**orf19.8027 (Mitochondrial 54S ribosomal protein YmL28) in Candida albicans [Q59QC1]**

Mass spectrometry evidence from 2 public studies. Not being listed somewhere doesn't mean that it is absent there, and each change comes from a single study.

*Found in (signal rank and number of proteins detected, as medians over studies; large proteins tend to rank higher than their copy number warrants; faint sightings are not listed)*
  cultured cells; rank 1100 of 3300 (1 study)
  bone marrow-derived macrophages (Mus musculus with Candida albicans); rank 4000 of 9300 (1 study)

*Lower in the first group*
  Lee medium vs YNB minimal medium [Candida albicans SC5314 cells]: 2.4-fold (n=4)